# Bos taurus HSD17B7 3beta-hydroxysteroid 3-dehydrogenase

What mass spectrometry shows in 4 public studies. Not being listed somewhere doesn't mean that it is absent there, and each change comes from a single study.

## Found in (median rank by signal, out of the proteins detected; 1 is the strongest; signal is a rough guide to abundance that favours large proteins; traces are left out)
milk somatic cells: rank 120 of 1500 (1 study)
sour cream (microbial community with Bos taurus): rank 130 of 400 (1 study)
myoblasts: rank 1800 of 4800 (1 study)
granulosa cells: rank 2100 of 4100 (1 study)